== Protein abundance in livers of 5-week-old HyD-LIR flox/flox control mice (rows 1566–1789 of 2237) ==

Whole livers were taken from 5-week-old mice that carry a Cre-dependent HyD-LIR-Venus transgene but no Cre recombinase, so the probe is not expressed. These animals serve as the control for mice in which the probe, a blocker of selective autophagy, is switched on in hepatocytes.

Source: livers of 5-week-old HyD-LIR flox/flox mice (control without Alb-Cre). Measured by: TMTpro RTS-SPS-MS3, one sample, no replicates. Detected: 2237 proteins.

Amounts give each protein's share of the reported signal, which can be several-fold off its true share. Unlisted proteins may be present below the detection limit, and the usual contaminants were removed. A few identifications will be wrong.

1566. Rabep1 [O35551] — 150 ppm
1567. Otulin [Q3UCV8] — 150 ppm
1568. Ptprd [Q64487] — 150 ppm
1569. Mink1 [Q9JM52] — 150 ppm
1570. Btf3l4 [Q9CQH7] — 150 ppm
1571. Rtn4ip1 [Q924D0] — 150 ppm
1572. Sart1 [Q9Z315] — 150 ppm
1573. Anxa3 [O35639] — 140 ppm
1574. Clybl [Q8R4N0] — 140 ppm
1575. Pip4k2c [Q91XU3] — 140 ppm
1576. Htatip2 [Q9Z2G9] — 140 ppm
1577. Patj [Q63ZW7] — 140 ppm
1578. Tyw1 [Q8BJM7] — 140 ppm
1579. Ppp4r3a [Q6P2K6] — 140 ppm
1580. Bckdk [O55028] — 140 ppm
1581. Actr3 [Q99JY9] — 140 ppm
1582. Kdelr3 [Q8R1L4] — 140 ppm
1583. Ccdc25 [Q78PG9] — 140 ppm
1584. Mrpl9 [Q99N94] — 140 ppm
1585. Rps15 [P62843] — 140 ppm
1586. Lipa [Q9Z0M5] — 140 ppm
1587. Hykk [Q5U5V2] — 140 ppm
1588. Atg2a [Q6P4T0] — 140 ppm
1589. Arfgap3 [Q9D8S3] — 140 ppm
1590. Oga [Q9EQQ9] — 140 ppm
1591. Plekha7 [Q3UIL6] — 140 ppm
1592. Acin1 [Q9JIX8] — 140 ppm
1593. Acox3 [Q9EPL9] — 140 ppm
1594. Dnajb12 [Q9QYI4] — 140 ppm
1595. Gck [P52792] — 140 ppm
1596. Mtfp1 [Q9CRB8] — 140 ppm
1597. Hmgcs1 [Q8JZK9] — 140 ppm
1598. Isy1 [Q69ZQ2] — 140 ppm
1599. Stard5 [Q9EPQ7] — 140 ppm
1600. Fam234a [Q8C0Z1] — 140 ppm
1601. Copg2 [Q9QXK3] — 140 ppm
1602. Metap2 [O08663] — 140 ppm
1603. Xrcc1 [Q60596] — 140 ppm
1604. Phb2 [O35129] — 140 ppm
1605. Ctsc [P97821] — 140 ppm
1606. Rabep2 [Q91WG2] — 140 ppm
1607. Lmnb1 [P14733] — 140 ppm
1608. Pex5 [O09012] — 140 ppm
1609. Vps37a [Q8CHS8] — 140 ppm
1610. Eloa [Q8CB77] — 140 ppm
1611. Ahsa2 [Q8N9S3] — 140 ppm
1612. Znf326 [O88291] — 140 ppm
1613. Tmpo [Q61029] — 140 ppm
1614. Plxnb2 [B2RXS4] — 130 ppm
1615. Psmd6 [Q99JI4] — 130 ppm
1616. Chp1 [P61022] — 130 ppm
1617. Faf1 [P54731] — 130 ppm
1618. Dtx3l [Q3UIR3] — 130 ppm
1619. Mat2a [Q3THS6] — 130 ppm
1620. Mov10 [P23249] — 130 ppm
1621. Sf3a3 [Q9D554] — 130 ppm
1622. Tut7 [Q5BLK4] — 130 ppm
1623. Rabgap1l [A6H6A9] — 130 ppm
1624. Park7 [Q99LX0] — 130 ppm
1625. Mgst1 [Q91VS7] — 130 ppm
1626. Cops6 [O88545] — 130 ppm
1627. Babam2 [Q8K3W0] — 130 ppm
1628. Nomo1 [Q6GQT9] — 130 ppm
1629. Dock7 [Q8R1A4] — 130 ppm
1630. Dhx29 [Q6PGC1] — 130 ppm
1631. Rpl10l [P86048] — 130 ppm
1632. Sart3 [Q9JLI8] — 130 ppm
1633. Btd [Q8CIF4] — 130 ppm
1634. Eml1 [Q05BC3] — 130 ppm
1635. Ube2v1 [Q9CZY3] — 130 ppm
1636. Sult1a1 [P52840] — 130 ppm
1637. Hnrnpk [P61979] — 130 ppm
1638. Galk1 [Q9R0N0] — 130 ppm
1639. Xrcc5 [P27641] — 130 ppm
1640. Dmtn [Q9WV69] — 130 ppm
1641. Ccdc51 [Q3URS9] — 130 ppm
1642. Psma1 [Q9R1P4] — 130 ppm
1643. Sult1d1 [Q3UZZ6] — 130 ppm
1644. Rbm28 [Q8CGC6] — 130 ppm
1645. Pon3 [Q62087] — 130 ppm
1646. Cdh2 [P15116] — 130 ppm
1647. Rab10 [P61027] — 130 ppm
1648. Cpd [O89001] — 130 ppm
1649. Ogfod2 [Q9CQ04] — 130 ppm
1650. Hs1bp3 [Q3TC93] — 130 ppm
1651. Bax [Q07813] — 130 ppm
1652. Fn3k [Q9ER35] — 130 ppm
1653. Cnot1 [Q6ZQ08] — 130 ppm
1654. Sfswap [Q3USH5] — 120 ppm
1655. Eif3i [Q9QZD9] — 120 ppm
1656. Rpn2 [Q9DBG6] — 120 ppm
1657. Errfi1 [Q99JZ7] — 120 ppm
1658. Picalm [Q7M6Y3] — 120 ppm
1659. Itsn2 [Q9Z0R6] — 120 ppm
1660. Atp1b1 [P14094] — 120 ppm
1661. Gnl1 [P36916] — 120 ppm
1662. Arhgdib [Q61599] — 120 ppm
1663. Cdc5l [Q6A068] — 120 ppm
1664. Acot13 [Q9CQR4] — 120 ppm
1665. Pggt1b [Q8BUY9] — 120 ppm
1666. Mto1 [Q923Z3] — 120 ppm
1667. Tbl1xr1 [Q8BHJ5] — 120 ppm
1668. Mapk9 [Q9WTU6] — 120 ppm
1669. Palmd [Q9JHU2] — 120 ppm
1670. Nup107 [Q8BH74] — 120 ppm
1671. Cul2 [Q9D4H8] — 120 ppm
1672. Sod3 [O09164] — 120 ppm
1673. Exoc8 [Q6PGF7] — 120 ppm
1674. Atr [Q9JKK8] — 120 ppm
1675. Akr7a2 [Q8CG76] — 120 ppm
1676. Spast [Q9QYY8] — 120 ppm
1677. Tra2b [P62996] — 120 ppm
1678. Itih2 [Q61703] — 120 ppm
1679. Rps7 [P62082] — 120 ppm
1680. Rock1 [P70335] — 120 ppm
1681. Cryz [P47199] — 120 ppm
1682. Cc2d1a [Q8K1A6] — 120 ppm
1683. Eif4a2 [P10630] — 120 ppm
1684. Slc25a23 [Q6GQS1] — 120 ppm
1685. Psmc4 [P54775] — 120 ppm
1686. Slk [O54988] — 120 ppm
1687. Ntpcr [Q9CQA9] — 120 ppm
1688. Prxl2b [Q9DB60] — 120 ppm
1689. Nrdc [Q8BHG1] — 120 ppm
1690. Elavl1 [P70372] — 120 ppm
1691. Psma5 [Q9Z2U1] — 120 ppm
1692. Svil [Q8K4L3] — 120 ppm
1693. Cpne2 [P59108] — 120 ppm
1694. Ces2e [Q8BK48] — 120 ppm
1695. Rsl1d1 [Q8BVY0] — 120 ppm
1696. Dock8 [Q8C147] — 110 ppm
1697. Dph6 [Q9CQ28] — 110 ppm
1698. Rpl30 [P62889] — 110 ppm
1699. Esrp2 [Q8K0G8] — 110 ppm
1700. Nln [Q91YP2] — 110 ppm
1701. Huwe1 [Q7TMY8] — 110 ppm
1702. Rrp9 [Q91WM3] — 110 ppm
1703. Plin3 [Q9DBG5] — 110 ppm
1704. Iba57 [Q8CAK1] — 110 ppm
1705. Epb41l2 [O70318] — 110 ppm
1706. Prkar1a [Q9DBC7] — 110 ppm
1707. Mios [Q8VE19] — 110 ppm
1708. Dctn2 [Q99KJ8] — 110 ppm
1709. Etv6 [P97360] — 110 ppm
1710. Dclk3 [Q8BWQ5] — 110 ppm
1711. Efl1 [Q8C0D5] — 110 ppm
1712. Glo1 [Q9CPU0] — 110 ppm
1713. Nhsl3 [A2A7S8] — 110 ppm
1714. Tdrd3 [Q91W18] — 110 ppm
1715. Pspc1 [Q8R326] — 110 ppm
1716. Gbp6 [A0A0G2JDV3] — 110 ppm
1717. Capns1 [O88456] — 110 ppm
1718. Psmd10 [Q9Z2X2] — 110 ppm
1719. Pin1 [Q9QUR7] — 110 ppm
1720. Nutf2 [P61971] — 110 ppm
1721. Znf330 [Q922H9] — 110 ppm
1722. Calu [O35887] — 110 ppm
1723. Anxa2 [P07356] — 110 ppm
1724. Aifm2 [Q8BUE4] — 110 ppm
1725. Osbp [Q3B7Z2] — 110 ppm
1726. Trnt1 [Q8K1J6] — 110 ppm
1727. Exoc2 [Q9D4H1] — 110 ppm
1728. Itih3 [Q61704] — 110 ppm
1729. Arf3 [P61205] — 110 ppm
1730. Anxa4 [P97429] — 110 ppm
1731. Ppib [P24369] — 110 ppm
1732. Ces2c [Q91WG0] — 110 ppm
1733. Cox5a [P12787] — 110 ppm
1734. Hdac1 [O09106] — 110 ppm
1735. C4b [P01029] — 110 ppm
1736. Napa [Q9DB05] — 110 ppm
1737. Snrnp40 [Q6PE01] — 110 ppm
1738. Ilk [O55222] — 110 ppm
1739. Mbnl1 [Q9JKP5] — 100 ppm
1740. Ppl [Q9R269] — 100 ppm
1741. Nup188 [Q6ZQH8] — 100 ppm
1742. Bltp3b [A2RSJ4] — 100 ppm
1743. Cyp3a13 [Q64464] — 100 ppm
1744. Pdha1 [P35486] — 100 ppm
1745. Nat10 [Q8K224] — 100 ppm
1746. Arhgap1 [Q5FWK3] — 100 ppm
1747. Crbn [Q8C7D2] — 100 ppm
1748. Nup214 [Q80U93] — 100 ppm
1749. Zc3h4 [Q6ZPZ3] — 100 ppm
1750. Sil1 [Q9EPK6] — 100 ppm
1751. Blvrb [Q923D2] — 100 ppm
1752. Stub1 [Q9WUD1] — 100 ppm
1753. Tbc1d8b [A3KGB4] — 100 ppm
1754. Ubap1 [Q8BH48] — 100 ppm
1755. Inmt [P40936] — 100 ppm
1756. Col1a1 [P11087] — 100 ppm
1757. Nfx1 [B1AY10] — 100 ppm
1758. B3gat3 [P58158] — 100 ppm
1759. Scrn2 [Q8VCA8] — 100 ppm
1760. Washc1 [Q8VDD8] — 100 ppm
1761. Tom1l1 [Q923U0] — 100 ppm
1762. Tp53bp1 [P70399] — 99 ppm
1763. Get4 [Q9D1H7] — 99 ppm
1764. Repin1 [Q5U4E2] — 98 ppm
1765. Manf [Q9CXI5] — 98 ppm
1766. Pja1 [O55176] — 98 ppm
1767. Szt2 [A2A9C3] — 98 ppm
1768. Celf1 [P28659] — 97 ppm
1769. Mkln1 [O89050] — 97 ppm
1770. Ibtk [Q6ZPR6] — 97 ppm
1771. Dock5 [B2RY04] — 96 ppm
1772. Dcaf11 [Q91VU6] — 96 ppm
1773. Tbcel [Q8C5W3] — 96 ppm
1774. Serpinb1a [Q9D154] — 96 ppm
1775. Ormdl1 [Q921I0] — 95 ppm
1776. Ero1a [Q8R180] — 95 ppm
1777. Txn [P10639] — 94 ppm
1778. Gstm7 [Q80W21] — 94 ppm
1779. Chmp2b [Q8BJF9] — 94 ppm
1780. Ap1m1 [P35585] — 94 ppm
1781. Ndrg1 [Q62433] — 94 ppm
1782. Cyp2j6 [O54750] — 94 ppm
1783. Usp15 [Q8R5H1] — 94 ppm
1784. Col6a1 [Q04857] — 94 ppm
1785. Faf2 [Q3TDN2] — 94 ppm
1786. Rp2 [Q9EPK2] — 93 ppm
1787. Nek9 [Q8K1R7] — 93 ppm
1788. Syne1 [Q6ZWR6] — 93 ppm
1789. Ehd4 [Q9EQP2] — 92 ppm